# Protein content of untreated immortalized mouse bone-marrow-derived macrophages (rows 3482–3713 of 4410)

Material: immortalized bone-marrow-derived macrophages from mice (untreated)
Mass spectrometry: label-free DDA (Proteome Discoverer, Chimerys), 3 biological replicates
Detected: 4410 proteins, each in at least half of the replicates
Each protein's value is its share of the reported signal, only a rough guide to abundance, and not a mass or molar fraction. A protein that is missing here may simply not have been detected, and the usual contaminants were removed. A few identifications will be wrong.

Tmx2 (Thioredoxin-related transmembrane protein 2) [Q9D710]: 8 ppm; Ly9 (T-lymphocyte surface antigen Ly-9) [Q01965]: 7.9 ppm; Tmod1 (Tropomodulin-1) [P49813]: 7.9 ppm; Ggh (Gamma-glutamyl hydrolase) [Q9Z0L8]: 7.9 ppm; Gmeb2 (Glucocorticoid modulatory element-binding protein 2) [P58929]: 7.9 ppm; Znf593 (Zinc finger protein 593) [Q9DB42]: 7.9 ppm; Nsd2 (Histone-lysine N-methyltransferase NSD2) [Q8BVE8]: 7.9 ppm; Stx6 (Syntaxin-6) [Q9JKK1]: 7.9 ppm; Tprg1l (Tumor protein p63-regulated gene 1-like protein) [Q9DBS2]: 7.9 ppm; Celsr3 (Cadherin EGF LAG seven-pass G-type receptor 3) [Q91ZI0]: 7.9 ppm; Asf1a (Histone chaperone ASF1A) [Q9CQE6]: 7.8 ppm; Xrcc4 (DNA repair protein XRCC4) [Q924T3]: 7.8 ppm; Irgm2 (Immunity-related GTPase family M protein 2) [A0A140LIF8]: 7.8 ppm; Cuta (Protein CutA) [Q9CQ89]: 7.8 ppm; Irf2bp1 (Interferon regulatory factor 2-binding protein 1) [Q8R3Y8]: 7.8 ppm; Tsen34 (tRNA-splicing endonuclease subunit Sen34) [Q8BMZ5]: 7.8 ppm; Ttk (Dual specificity protein kinase TTK) [P35761]: 7.8 ppm; Mrps35 (Small ribosomal subunit protein mS35) [Q8BJZ4]: 7.8 ppm; Slc25a1 (Tricarboxylate transport protein, mitochondrial) [Q8JZU2]: 7.8 ppm; Tmem167a (Protein kish-A) [Q9CR64]: 7.8 ppm.
Ric8a (Chaperone Ric-8A) [Q3TIR3]: 7.7 ppm; Wac (WW domain-containing adapter protein with coiled-coil) [Q924H7]: 7.7 ppm; Mkln1 (Muskelin) [O89050]: 7.7 ppm; Slfn9 (Schlafen family member 9) [B1ARD6]: 7.7 ppm; Kri1 (Protein KRI1 homolog) [Q8VDQ9]: 7.7 ppm; Clcn7 (H(+)/Cl(-) exchange transporter 7) [O70496]: 7.7 ppm; Man1a1 (Mannosyl-oligosaccharide 1,2-alpha-mannosidase IA) [P45700]: 7.7 ppm; Yipf3 (Protein YIPF3) [Q3UDR8]: 7.7 ppm; Brd3 (Bromodomain-containing protein 3) [Q8K2F0]: 7.7 ppm; Mrpl49 (Large ribosomal subunit protein mL49) [Q9CQ40]: 7.7 ppm; Tlr3 (Toll-like receptor 3) [Q99MB1]: 7.7 ppm; Gstz1 (Maleylacetoacetate isomerase) [Q9WVL0]: 7.7 ppm; Kctd5 (BTB/POZ domain-containing protein KCTD5) [Q8VC57]: 7.6 ppm; Tmed5 (Transmembrane emp24 domain-containing protein 5) [Q9CXE7]: 7.6 ppm; Ttc4 (Tetratricopeptide repeat protein 4) [Q8R3H9]: 7.6 ppm; Pclaf (PCNA-associated factor) [Q9CQX4]: 7.6 ppm; Trappc6b (Trafficking protein particle complex subunit 6B) [Q9D289]: 7.6 ppm; Nfyc (Nuclear transcription factor Y subunit gamma) [P70353]: 7.6 ppm; Smarcad1 (SWI/SNF-related matrix-associated actin-dependent regulator of chromatin subfamily A containing DEAD/H box 1) [Q04692]: 7.6 ppm; Med11 (Mediator of RNA polymerase II transcription subunit 11) [Q9D8C6]: 7.6 ppm.
Nek6 (Serine/threonine-protein kinase Nek6) [Q9ES70]: 7.6 ppm; Gpn3 (GPN-loop GTPase 3) [Q9D3W4]: 7.6 ppm; Galns (N-acetylgalactosamine-6-sulfatase) [Q571E4]: 7.6 ppm; Wdr45b (WD repeat domain phosphoinositide-interacting protein 3) [Q9CR39]: 7.5 ppm; Rbm33 (RNA-binding protein 33) [Q9CXK9]: 7.5 ppm; Pdia5 (Protein disulfide-isomerase A5) [Q921X9]: 7.5 ppm; Gins3 (DNA replication complex GINS protein PSF3) [Q9CY94]: 7.5 ppm; Atp7a (Copper-transporting ATPase 1) [Q64430]: 7.5 ppm; Eif2d (Eukaryotic translation initiation factor 2D) [Q61211]: 7.5 ppm; Ccnh (Cyclin-H) [Q61458]: 7.5 ppm; Anln (Anillin) [Q8K298]: 7.5 ppm; Fadd (FAS-associated death domain protein) [Q61160]: 7.5 ppm; Rbm38 (RNA-binding protein 38) [Q62176]: 7.5 ppm; Ggct (Gamma-glutamylcyclotransferase) [Q9D7X8]: 7.5 ppm; Cks1b (Cyclin-dependent kinases regulatory subunit 1) [P61025]: 7.5 ppm; Rnf25 (E3 ubiquitin-protein ligase RNF25) [Q9QZR0]: 7.4 ppm; Txlng (Gamma-taxilin) [Q8BHN1]: 7.4 ppm; Prpf39 (Pre-mRNA-processing factor 39) [Q8K2Z2]: 7.4 ppm; Phf6 (PHD finger protein 6) [Q9D4J7]: 7.4 ppm; Q9CYI0 (Protein Njmu-R1): 7.4 ppm.
Llph (Protein LLP homolog) [Q9D945]: 7.4 ppm; Slc15a4 (Solute carrier family 15 member 4) [Q91W98]: 7.4 ppm; Snx7 (Sorting nexin-7) [Q9CY18]: 7.4 ppm; Scamp1 (Secretory carrier-associated membrane protein 1) [Q8K021]: 7.3 ppm; Gfm2 (Ribosome-releasing factor 2, mitochondrial) [Q8R2Q4]: 7.3 ppm; Tmem11 (Transmembrane protein 11, mitochondrial) [Q8BK08]: 7.3 ppm; Elp4 (Elongator complex protein 4) [Q9ER73]: 7.3 ppm; Ptgr3 (Prostaglandin reductase-3) [Q8BGC4]: 7.3 ppm; Coq9 (Ubiquinone biosynthesis protein COQ9, mitochondrial) [Q8K1Z0]: 7.3 ppm; Kti12 (Protein KTI12 homolog) [Q9D1R2]: 7.2 ppm; Tor3a (Torsin-3A) [Q9ER38]: 7.2 ppm; Rab24 (Ras-related protein Rab-24) [P35290]: 7.2 ppm; Sting1 (Stimulator of interferon genes protein) [Q3TBT3]: 7.2 ppm; Slc12a4 (Solute carrier family 12 member 4) [Q9JIS8]: 7.2 ppm; Pcbd2 (Pterin-4-alpha-carbinolamine dehydratase 2) [Q9CZL5]: 7.2 ppm; Nfkbib (NF-kappa-B inhibitor beta) [Q60778]: 7.2 ppm; Kdm4a (Lysine-specific demethylase 4A) [Q8BW72]: 7.2 ppm; Dhx8 (ATP-dependent RNA helicase DHX8) [A2A4P0]: 7.2 ppm; Nudt9 (ADP-ribose pyrophosphatase, mitochondrial) [Q8BVU5]: 7.2 ppm; Golph3l (Golgi phosphoprotein 3-like) [Q8R088]: 7.1 ppm.
Mlst8 (Target of rapamycin complex subunit LST8) [Q9DCJ1]: 7.1 ppm; Eif4ebp2 (Eukaryotic translation initiation factor 4E-binding protein 2) [P70445]: 7.1 ppm; Hikeshi (Protein Hikeshi) [Q9DD02]: 7.1 ppm; Ube2h (Ubiquitin-conjugating enzyme E2 H) [P62257]: 7.1 ppm; Nucks1 (Nuclear ubiquitous casein and cyclin-dependent kinase substrate 1) [Q80XU3]: 7.1 ppm; Yy1 (Transcriptional repressor protein YY1) [Q00899]: 7.1 ppm; Mtco2 (Cytochrome c oxidase subunit 2) [P00405]: 7.1 ppm; Dhx33 (ATP-dependent RNA helicase DHX33) [Q80VY9]: 7 ppm; Ube2g1 (Ubiquitin-conjugating enzyme E2 G1) [P62254]: 7 ppm; Mvb12a (Multivesicular body subunit 12A) [Q78HU3]: 7 ppm; Uqcrq (Cytochrome b-c1 complex subunit 8) [Q9CQ69]: 7 ppm; Slc12a9 (Solute carrier family 12 member 9) [Q99MR3]: 7 ppm; Scarb2 (Lysosome membrane protein 2) [O35114]: 7 ppm; Mgmt (Methylated-DNA--protein-cysteine methyltransferase) [P26187]: 7 ppm; Atg101 (Autophagy-related protein 101) [Q9D8Z6]: 7 ppm; Mcee (Methylmalonyl-CoA epimerase, mitochondrial) [Q9D1I5]: 6.9 ppm; Arl6ip4 (ADP-ribosylation factor-like protein 6-interacting protein 4) [Q9JM93]: 6.9 ppm; Oas2 (2'-5'-oligoadenylate synthase 2) [E9Q9A9]: 6.9 ppm; Aagab (Alpha- and gamma-adaptin-binding protein p34) [Q8R2R3]: 6.9 ppm; Atf3 (Cyclic AMP-dependent transcription factor ATF-3) [Q60765]: 6.9 ppm.
Rilpl2 (RILP-like protein 2) [Q99LE1]: 6.9 ppm; Aldh7a1 (Alpha-aminoadipic semialdehyde dehydrogenase) [Q9DBF1]: 6.9 ppm; Rapgef2 (Rap guanine nucleotide exchange factor 2) [Q8CHG7]: 6.9 ppm; Pask (PAS domain-containing serine/threonine-protein kinase) [Q8CEE6]: 6.9 ppm; Slc20a1 (Sodium-dependent phosphate transporter 1) [Q61609]: 6.9 ppm; Ehmt2 (Histone-lysine N-methyltransferase EHMT2) [Q9Z148]: 6.9 ppm; Lonp2 (Lon protease homolog 2, peroxisomal) [Q9DBN5]: 6.8 ppm; Ppcs (Phosphopantothenate--cysteine ligase) [Q8VDG5]: 6.8 ppm; Aars2 (Alanine--tRNA ligase, mitochondrial) [Q14CH7]: 6.8 ppm; Chtop (Chromatin target of PRMT1 protein) [Q9CY57]: 6.8 ppm; Cul4a (Cullin-4A) [Q3TCH7]: 6.8 ppm; Map2k7 (Dual specificity mitogen-activated protein kinase kinase 7) [Q8CE90]: 6.8 ppm; Znf281 (Zinc finger protein 281) [Q99LI5]: 6.8 ppm; Mrpl21 (Large ribosomal subunit protein bL21m) [Q9D1N9]: 6.7 ppm; Fig4 (Polyphosphoinositide phosphatase) [Q91WF7]: 6.7 ppm; Dpcd (Protein DPCD) [Q8BPA8]: 6.7 ppm; Odr4 (Protein odr-4 homolog) [Q4PJX1]: 6.7 ppm; Lrrc58 (Leucine-rich repeat-containing protein 58) [Q3UGP9]: 6.7 ppm; Mindy3 (Ubiquitin carboxyl-terminal hydrolase MINDY-3) [Q9CV28]: 6.6 ppm; Sfxn1 (Sideroflexin-1) [Q99JR1]: 6.6 ppm.
Pnpo (Pyridoxine-5'-phosphate oxidase) [Q91XF0]: 6.6 ppm; Pecr (Peroxisomal trans-2-enoyl-CoA reductase) [Q99MZ7]: 6.5 ppm; Cmc1 (COX assembly mitochondrial protein homolog) [Q9CPZ8]: 6.5 ppm; Eif4e3 (Eukaryotic translation initiation factor 4E type 3) [Q9DBB5]: 6.5 ppm; Cog8 (Conserved oligomeric Golgi complex subunit 8) [Q9JJA2]: 6.5 ppm; C1qa (Complement C1q subcomponent subunit A) [P98086]: 6.5 ppm; RO60 (RNA-binding protein Ro60) [O08848]: 6.5 ppm; Tbpl1 (TATA box-binding protein-like 1) [P62340]: 6.5 ppm; Gnpnat1 (Glucosamine 6-phosphate N-acetyltransferase) [Q9JK38]: 6.5 ppm; Lrrc57 (Leucine-rich repeat-containing protein 57) [Q9D1G5]: 6.4 ppm; Rbm27 (RNA-binding protein 27) [Q5SFM8]: 6.4 ppm; Pou2f1 (POU domain, class 2, transcription factor 1) [P25425]: 6.4 ppm; Atp5mg (ATP synthase F(0) complex subunit g, mitochondrial) [Q9CPQ8]: 6.4 ppm; Polr1f (DNA-directed RNA polymerase I subunit RPA43) [Q78WZ7]: 6.4 ppm; Fxyd5 (FXYD domain-containing ion transport regulator 5) [P97808]: 6.4 ppm; Reps1 (RalBP1-associated Eps domain-containing protein 1) [O54916]: 6.4 ppm; Cep131 (Centrosomal protein of 131 kDa) [Q62036]: 6.4 ppm; Mogs (Mannosyl-oligosaccharide glucosidase) [Q80UM7]: 6.4 ppm; Mavs (Mitochondrial antiviral-signaling protein) [Q8VCF0]: 6.3 ppm; Gtf3c1 (General transcription factor 3C polypeptide 1) [Q8K284]: 6.3 ppm.
Ly86 (Lymphocyte antigen 86) [O88188]: 6.3 ppm; Ndufa7 (NADH dehydrogenase [ubiquinone] 1 alpha subcomplex subunit 7) [Q9Z1P6]: 6.3 ppm; Naa40 (N-alpha-acetyltransferase 40) [Q8VE10]: 6.3 ppm; Trappc6a (Trafficking protein particle complex subunit 6A) [Q78XR0]: 6.3 ppm; Spata13 (Spermatogenesis-associated protein 13) [Q5DU57]: 6.3 ppm; Scrib (Protein scribble homolog) [Q80U72]: 6.3 ppm; Cd93 (Complement component C1q receptor) [O89103]: 6.3 ppm; Ift140 (Intraflagellar transport protein 140 homolog) [E9PY46]: 6.3 ppm; Leng8 (Leukocyte receptor cluster member 8 homolog) [Q8CBY3]: 6.3 ppm; Dph7 (Diphthine methyltransferase) [Q9CYU6]: 6.3 ppm; Dad1 (Dolichyl-diphosphooligosaccharide--protein glycosyltransferase subunit DAD1) [P61804]: 6.3 ppm; Dpp8 (Dipeptidyl peptidase 8) [Q80YA7]: 6.3 ppm; Prorp (Mitochondrial ribonuclease P catalytic subunit) [Q8JZY4]: 6.3 ppm; Mef2d (Myocyte-specific enhancer factor 2D) [Q63943]: 6.2 ppm; Nom1 (Nucleolar MIF4G domain-containing protein 1) [Q3UFM5]: 6.2 ppm; Mrps7 (Small ribosomal subunit protein uS7m) [Q80X85]: 6.2 ppm; Pik3cd (Phosphatidylinositol 4,5-bisphosphate 3-kinase catalytic subunit delta isoform) [O35904]: 6.2 ppm; Tbl1xr1 (F-box-like/WD repeat-containing protein TBL1XR1) [Q8BHJ5]: 6.2 ppm; Znf330 (Zinc finger protein 330) [Q922H9]: 6.2 ppm; Focad (Focadhesin) [A2AKG8]: 6.2 ppm.
Nip7 (60S ribosome subunit biogenesis protein NIP7 homolog) [Q9CXK8]: 6.2 ppm; Adss1 (Adenylosuccinate synthetase isozyme 1) [P28650]: 6.2 ppm; Dip2a (Disco-interacting protein 2 homolog A) [Q8BWT5]: 6.1 ppm; Pop4 (Ribonuclease P protein subunit p29) [Q9CR08]: 6.1 ppm; Zftraf1 (Zinc finger TRAF-type-containing protein 1) [P0DW87]: 6.1 ppm; Nt5dc1 (5'-nucleotidase domain-containing protein 1) [Q8C5P5]: 6.1 ppm; Mib1 (E3 ubiquitin-protein ligase MIB1) [Q80SY4]: 6.1 ppm; Unc93b1 (Protein unc-93 homolog B1) [Q8VCW4]: 6.1 ppm; Grk6 (G protein-coupled receptor kinase 6) [O70293]: 6.1 ppm; Golm1 (Golgi membrane protein 1) [Q91XA2]: 6.1 ppm; Rab34 (Ras-related protein Rab-34) [Q64008]: 6.1 ppm; Trappc9 (Trafficking protein particle complex subunit 9) [Q3U0M1]: 6.1 ppm; Pbrm1 (Protein polybromo-1) [Q8BSQ9]: 6 ppm; Stx8 (Syntaxin-8) [O88983]: 6 ppm; Chmp7 (Charged multivesicular body protein 7) [Q8R1T1]: 6 ppm; Nktr (NK-tumor recognition protein) [P30415]: 6 ppm; Iqgap2 (Ras GTPase-activating-like protein IQGAP2) [Q3UQ44]: 6 ppm; Pcf11 (Pre-mRNA cleavage complex 2 protein Pcf11) [G3X9Z4]: 6 ppm; Mmtag2 (Multiple myeloma tumor-associated protein 2 homolog) [Q99LX5]: 6 ppm; Bcas3 (BCAS3 microtubule associated cell migration factor) [Q8CCN5]: 6 ppm.
Med1 (Mediator of RNA polymerase II transcription subunit 1) [Q925J9]: 6 ppm; Elf1 (ETS-related transcription factor Elf-1) [Q60775]: 6 ppm; Med29 (Mediator of RNA polymerase II transcription subunit 29) [Q9DB91]: 6 ppm; Phactr4 (Phosphatase and actin regulator 4) [Q501J7]: 6 ppm; Tmem33 (Transmembrane protein 33) [Q9CR67]: 6 ppm; Chrac1 (Chromatin accessibility complex protein 1) [Q9JKP8]: 6 ppm; Ints9 (Integrator complex subunit 9) [Q8K114]: 6 ppm; Bach1 (Transcription regulator protein BACH1) [P97302]: 5.9 ppm; Dph6 (Diphthine--ammonia ligase) [Q9CQ28]: 5.9 ppm; Pam16 (Mitochondrial import inner membrane translocase subunit TIM16) [Q9CQV1]: 5.9 ppm; Arid4b (AT-rich interactive domain-containing protein 4B) [A2CG63]: 5.9 ppm; Wwp2 (NEDD4-like E3 ubiquitin-protein ligase WWP2) [Q9DBH0]: 5.9 ppm; Guk1 (Guanylate kinase) [Q64520]: 5.9 ppm; Cip2a (Protein CIP2A) [Q8BWY9]: 5.9 ppm; Tspyl1 (Testis-specific Y-encoded-like protein 1) [O88852]: 5.9 ppm; Fyn (Tyrosine-protein kinase Fyn) [P39688]: 5.9 ppm; Bub1b (Mitotic checkpoint serine/threonine-protein kinase BUB1 beta) [Q9Z1S0]: 5.9 ppm; Mrpl50 (Large ribosomal subunit protein mL50) [Q8VDT9]: 5.9 ppm; Kcmf1 (E3 ubiquitin-protein ligase KCMF1) [Q80UY2]: 5.9 ppm; Meaf6 (Chromatin modification-related protein MEAF6) [Q2VPQ9]: 5.9 ppm.
Acbd6 (Acyl-CoA-binding domain-containing protein 6) [Q9D061]: 5.9 ppm; Tut1 (Speckle targeted PIP5K1A-regulated poly(A) polymerase) [Q8R3F9]: 5.8 ppm; Stk38l (Serine/threonine-protein kinase 38-like) [Q7TSE6]: 5.8 ppm; Ascc2 (Activating signal cointegrator 1 complex subunit 2) [Q91WR3]: 5.8 ppm; Ddhd2 (Triacylglycerol hydrolase DDHD2) [Q80Y98]: 5.8 ppm; Dhx29 (ATP-dependent RNA helicase DHX29) [Q6PGC1]: 5.8 ppm; Capn5 (Calpain-5) [O08688]: 5.8 ppm; Nsrp1 (Nuclear speckle splicing regulatory protein 1) [Q5NCR9]: 5.7 ppm; Acyp1 (Acylphosphatase-1) [P56376]: 5.7 ppm; Bloc1s3 (Biogenesis of lysosome-related organelles complex 1 subunit 3) [Q5U5M8]: 5.7 ppm; Glmp (Glycosylated lysosomal membrane protein) [Q9JHJ3]: 5.7 ppm; Phf11 (PHD finger protein 11) [A6H5X4]: 5.7 ppm; Sec61a1 (Protein transport protein Sec61 subunit alpha isoform 1) [P61620]: 5.7 ppm; Cd300a (CMRF35-like molecule 8) [Q6SJQ0]: 5.7 ppm; Tbce (Tubulin-specific chaperone E) [Q8CIV8]: 5.7 ppm; Med27 (Mediator of RNA polymerase II transcription subunit 27) [Q9DB40]: 5.6 ppm; Fbxo3 (F-box only protein 3) [Q9DC63]: 5.6 ppm; Cyb5r1 (NADH-cytochrome b5 reductase 1) [Q9DB73]: 5.6 ppm; Uprt (Uracil phosphoribosyltransferase homolog) [B1AVZ0]: 5.6 ppm; Ctc1 (CST complex subunit CTC1) [Q5SUQ9]: 5.6 ppm.
Unk (RING finger protein unkempt homolog) [Q8BL48]: 5.6 ppm; Mcrip2 (MAPK regulated corepressor interacting protein 2) [Q9CQB2]: 5.6 ppm; Acot2 (Acyl-coenzyme A thioesterase 2, mitochondrial) [Q9QYR9]: 5.6 ppm; Fntb (Protein farnesyltransferase subunit beta) [Q8K2I1]: 5.6 ppm; Pcnt (Pericentrin) [P48725]: 5.6 ppm; Cers2 (Ceramide synthase 2) [Q924Z4]: 5.6 ppm; Parp2 (Poly [ADP-ribose] polymerase 2) [O88554]: 5.5 ppm; Mars2 (Methionine--tRNA ligase, mitochondrial) [Q499X9]: 5.5 ppm; Evi5 (Ecotropic viral integration site 5 protein) [P97366]: 5.5 ppm; Gpn1 (GPN-loop GTPase 1) [Q8VCE2]: 5.5 ppm; Bbc3 (Bcl-2-binding component 3) [Q99ML1]: 5.5 ppm; Rsrc1 (Serine/Arginine-related protein 53) [Q9DBU6]: 5.5 ppm.